## Toxoplasma gondii TGGT1_229990 putative T-complex protein 1 subunit alpha [A0A125YJ01]

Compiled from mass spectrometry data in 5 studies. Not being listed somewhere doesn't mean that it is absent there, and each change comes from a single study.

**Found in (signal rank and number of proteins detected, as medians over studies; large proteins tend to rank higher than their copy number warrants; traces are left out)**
  tachyzoites  rank 200 of 4400 (3 studies, 63 to 200)
  cultured cells  rank 210 of 2600 (1 study)

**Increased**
  cultured human cells | Toxoplasma gondii infection vs uninfected | quantified only in infected (n=6)